PPP3CB Serine/threonine-protein phosphatase, Sus scrofa

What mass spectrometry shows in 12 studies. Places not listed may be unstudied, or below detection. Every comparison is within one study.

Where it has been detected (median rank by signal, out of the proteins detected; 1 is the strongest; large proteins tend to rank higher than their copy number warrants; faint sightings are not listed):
- caudate nucleus; no. 200 of 5100 (1 study)
- cerebral cortex; no. 270 of 4600 (1 study)
- skeletal muscle; no. 420 of 3000 (1 study)
- pancreatic ductal organoids; no. 1100 of 8300 (1 study)
- longissimus dorsi muscle; no. 1100 of 5100 (1 study)
- fermented sausage (Sus scrofa with Lactococcus lactis); no. 930 of 1900 (1 study)
- heart left ventricle; no. 1300 of 3500 (1 study)
- duodenum; no. 1700 of 3500 (1 study)
- left ventricle; no. 2100 of 5000 (1 study)
- left atrium; no. 2300 of 5200 (1 study)
- stomach fundus; no. 1600 of 2400 (1 study)
- right ventricle; no. 2300 of 5000 (1 study)
- right atrium; no. 2400 of 5200 (1 study)
- distal colon; no. 2100 of 3200 (1 study)
- proximal colon; no. 2400 of 3500 (1 study)
- pancreas; no. 3500 of 6500 (2 studies, 3300 to 3700)
- granulosa cells; no. 2900 of 4300 (1 study)
- lung; no. 3500 of 6100 (1 study)

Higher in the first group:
- 6 months vs 0 months old, large-body Lijiang pigs [longissimus dorsi muscle of large-body Lijiang pigs]: 2.4-fold (n=3)
- 6 months vs 0 months old, small-body Lijiang pigs [longissimus dorsi muscle of small-body Lijiang pigs]: 2.1-fold (n=3)